# A0A1D5PMZ2, TPR_REGION domain-containing protein, Gallus gallus

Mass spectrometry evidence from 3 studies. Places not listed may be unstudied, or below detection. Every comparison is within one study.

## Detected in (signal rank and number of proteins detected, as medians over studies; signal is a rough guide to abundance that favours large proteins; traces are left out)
* DT40 cells [#2500 of 6100 (1 study)]
* bursa of Fabricius (Gallus gallus with Reticuloendotheliosis virus) [#2600 of 5600 (1 study)]
* chondrogenic micromass culture [#2700 of 5900 (1 study)]

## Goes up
* day 15 vs day 1 of chondrogenic culture, in chondrogenic micromass cultures from chicken embryonic limb bud chondroprogenitor cells: 2.1-fold (n=3)
* day 6 vs day 1 of chondrogenic culture, in chondrogenic micromass cultures from chicken embryonic limb bud chondroprogenitor cells: 1.9-fold (n=3)